# Neurospora crassa 6,7-dimethyl-8-ribityllumazine synthase (NCU09371) [Q7RVJ3]

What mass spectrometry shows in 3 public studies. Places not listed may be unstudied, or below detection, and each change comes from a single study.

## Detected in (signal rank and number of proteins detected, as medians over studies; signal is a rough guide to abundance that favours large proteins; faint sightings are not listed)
mycelium | #950 of 3600 (1 study)
cultured cells | #1100 of 3200 (2 studies, 920 to 1200)
conidia | #1300 of 3600 (1 study)